# PA14_04290 (Putative integral membrane protein) in Pseudomonas aeruginosa

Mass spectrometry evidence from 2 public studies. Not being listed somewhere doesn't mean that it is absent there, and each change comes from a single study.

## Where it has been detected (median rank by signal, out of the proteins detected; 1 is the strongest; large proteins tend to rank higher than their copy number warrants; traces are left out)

• pellicle biofilm [no. 1100 of 1800 (1 study)]
• cultured cells [no. 1500 of 3300 (2 studies, 1400 to 1700)]

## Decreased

• nutrient-replete growth vs 48 h nitrogen starvation — Pseudomonas aeruginosa UCBPP-PA14 cells in MOPS minimal medium — 1.7× (n=4)